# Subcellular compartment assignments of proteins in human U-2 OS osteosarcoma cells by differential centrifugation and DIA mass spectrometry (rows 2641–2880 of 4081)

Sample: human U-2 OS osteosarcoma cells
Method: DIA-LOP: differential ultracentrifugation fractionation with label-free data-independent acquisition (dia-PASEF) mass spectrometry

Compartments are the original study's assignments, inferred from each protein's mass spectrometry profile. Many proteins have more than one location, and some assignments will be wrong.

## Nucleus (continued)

| gene name | note |
| --- | --- |
| DYRK1A |  |
| E2F4 |  |
| EAPP |  |
| EBNA1BP2 |  |
| ECHDC1 | annotated in UniProt as cytoplasm and cytosol |
| ECPAS |  |
| ECT2 |  |
| EDC3 | annotated in UniProt as cytoplasm and p-body |
| EDRF1 |  |
| EED |  |
| EEF1G |  |
| EEFSEC |  |
| EFTUD2 |  |
| EIF1AX | annotated in UniProt as cytoplasm |
| EIF2AK2 |  |
| EIF2AK4 | annotated in UniProt as cytoplasm |
| EIF2D | annotated in UniProt as cytoplasm |
| EIF2S2 | annotated in UniProt as cytoplasm and cytosol |
| EIF2S3 | annotated in UniProt as cytoplasm and cytosol |
| EIF3E |  |
| EIF3L | annotated in UniProt as cytoplasm |
| EIF4A3 |  |
| EIF4E2 | annotated in UniProt as cytoplasm and p-body |
| EIF4ENIF1 |  |
| EIF4G2 |  |
| EIF4G3 |  |
| EIF5B | annotated in UniProt as cytoplasm |
| ELAVL1 |  |
| ELAVL2 |  |
| ELL |  |
| ELMO2 | annotated in UniProt as cytoplasm and cytosol |
| ELOA |  |
| EMG1 |  |
| EML3 |  |
| EML4 | annotated in UniProt as cytoplasm and cytoskeleton |
| ENGASE | annotated in UniProt as cytoplasm and cytosol |
| EP300 |  |
| EPG5 | annotated in UniProt as cytoplasm and perinuclear region |
| ERCC1 |  |
| ERCC2 |  |
| ERCC3 |  |
| ERCC5 |  |
| ERCC6 |  |
| ERH |  |
| ERI1 |  |
| ERI3 |  |
| ESCO2 |  |
| ESF1 |  |
| ESPL1 |  |
| ESS2 |  |
| ETV3 |  |
| EXOSC1 |  |
| EXOSC10 |  |
| EXOSC2 |  |
| EXOSC3 |  |
| EXOSC4 |  |
| EXOSC5 |  |
| EXOSC6 |  |
| EXOSC7 |  |
| EXOSC8 |  |
| EXOSC9 |  |
| FAM111A |  |
| FAM111B |  |
| FAM120A | annotated in UniProt as cytoplasm and cell membrane |
| FAM120B |  |
| FAM193A |  |
| FAM32A |  |
| FAM50A |  |
| FAM76B |  |
| FAM83D | annotated in UniProt as cytoplasm and cytoskeleton |
| FAM83H | annotated in UniProt as cytoplasm and cytoskeleton |
| FAM98A |  |
| FAM98B |  |
| FAM98C |  |
| FANCI |  |
| FARSA | annotated in UniProt as cytoplasm |
| FARSB | annotated in UniProt as cytoplasm |
| FBL |  |
| FBXL18 |  |
| FBXL19 |  |
| FBXL6 |  |
| FBXO11 |  |
| FBXO28 |  |
| FBXO5 |  |
| FCF1 |  |
| FEN1 |  |
| FER |  |
| FERMT1 | annotated in UniProt as cytoplasm and cytoskeleton |
| FERRY3 | annotated in UniProt as cytoplasm and early endosome |
| FHIP1B |  |
| FIG4 | annotated in UniProt as endosome membrane |
| FIP1L1 |  |
| FIZ1 |  |
| FMR1 |  |
| FNBP4 |  |
| FOCAD | annotated in UniProt as cell junction and focal adhesion |
| FOXK1 |  |
| FOXM1 |  |
| FOXS1 |  |
| FRA10AC1 |  |
| FRG1 |  |
| FRMD4A | annotated in UniProt as cytoplasm and cytoskeleton |
| FRYL |  |
| FSD1 |  |
| FTSJ3 |  |
| FUBP1 |  |
| FUBP3 |  |
| FXR1 |  |
| FXR2 | annotated in UniProt as cytoplasm and cytoplasmic ribonucleoprotein granule |
| FYTTD1 |  |
| FZR1 |  |
| G3BP1 |  |
| GAR1 |  |
| GAS2L1 | annotated in UniProt as cytoplasm and cytoskeleton |
| GAS2L3 | annotated in UniProt as cytoplasm and cytoskeleton |
| GCN1 | annotated in UniProt as cytoplasm |
| GEMIN2 |  |
| GEMIN4 |  |
| GEMIN5 |  |
| GEN1 |  |
| GGNBP2 | annotated in UniProt as cytoplasmic vesicle |
| GIGYF1 |  |
| GIGYF2 |  |
| GIT2 |  |
| GKAP1 | annotated in UniProt as Golgi |
| GLCCI1 |  |
| GLI2 |  |
| GLI3 |  |
| GNL2 |  |
| GNL3 |  |
| GNL3L |  |
| GNPNAT1 | annotated in UniProt as Golgi and endosome membrane |
| GPATCH1 |  |
| GPATCH2 |  |
| GPATCH4 |  |
| GPBP1 |  |
| GPBP1L1 |  |
| GPKOW |  |
| GPS2 |  |
| GRB10 | annotated in UniProt as cytoplasm |
| GRWD1 |  |
| GSE1 |  |
| GSK3A |  |
| GTF2E1 |  |
| GTF2E2 |  |
| GTF2F1 |  |
| GTF2F2 |  |
| GTF2H1 |  |
| GTF2H3 |  |
| GTF2H4 |  |
| GTF2H5 |  |
| GTPBP1 | annotated in UniProt as cytoplasm |
| GTPBP2 |  |
| GTPBP4 |  |
| H1-10 |  |
| HAUS2 | annotated in UniProt as cytoplasm and cytoskeleton |
| HAUS4 | annotated in UniProt as cytoplasm and cytoskeleton |
| HAUS5 | annotated in UniProt as cytoplasm and cytoskeleton |
| HAUS6 | annotated in UniProt as cytoplasm and cytoskeleton |
| HAUS8 | annotated in UniProt as cytoplasm and cytoskeleton |
| HCFC1 |  |
| HDAC1 |  |
| HDAC2 |  |
| HDAC3 |  |
| HEATR1 |  |
| HELLS |  |
| HELZ |  |
| HELZ2 | annotated in UniProt as cytoplasm |
| HJURP |  |
| HMG20B |  |
| HMMR | annotated in UniProt as cell surface and cytoplasm |
| HNRNPA0 |  |
| HNRNPAB |  |
| HNRNPD |  |
| HNRNPDL |  |
| HNRNPF |  |
| HNRNPH1 |  |
| HNRNPH2 |  |
| HNRNPH3 |  |
| HNRNPK |  |
| HNRNPLL |  |
| HNRNPM |  |
| HNRNPR |  |
| HNRNPU |  |
| HNRNPUL1 |  |
| HNRNPUL2 |  |
| HOOK3 | annotated in UniProt as cytoplasm and cytoskeleton |
| HOXC8 |  |
| HPF1 |  |
| HPS3 | annotated in UniProt as cytoplasm and cytosol |
| HPS5 | annotated in UniProt as cytoplasm and cytosol |
| HROB |  |
| HSPA14 | annotated in UniProt as cytoplasm and cytosol |
| IBTK |  |
| ICE1 |  |
| ID1 |  |
| IFRD2 |  |
| IFT122 | annotated in UniProt as cell projection and cilium |
| IFT140 | annotated in UniProt as cytoplasm and cytoskeleton |
| IFT172 | annotated in UniProt as cell projection and cilium |
| IFT56 | annotated in UniProt as cell projection and cilium |
| IFT74 | annotated in UniProt as cell projection and cilium |
| IGF2BP2 |  |
| IGHMBP2 |  |
| IK |  |
| ILF2 |  |
| ILF3 |  |
| ILKAP | annotated in UniProt as cytoplasm |
| IMP3 |  |
| IMP4 |  |
| IMPACT | annotated in UniProt as cytoplasm |
| INCENP |  |
| INO80E |  |
| INPP4A |  |
| INPP5J | annotated in UniProt as cytoplasm |
| INTS1 |  |
| INTS10 |  |
| INTS11 |  |
| INTS12 |  |
| INTS13 |  |
| INTS14 |  |
| INTS15 |  |
| INTS2 |  |
| INTS3 |  |
| INTS4 |  |
| INTS5 |  |
| INTS6 |  |
| INTS7 |  |
| INTS8 |  |
| INTS9 |  |
| IQCB1 | annotated in UniProt as cytoplasm and cytoskeleton |
| IQSEC1 |  |
| IRF2BP1 |  |
| IRF2BP2 |  |
| IRF2BPL |  |
| IRS1 |  |
| ISG20L2 |  |
| ISY1 |  |
| JADE1 |  |
| JADE3 |  |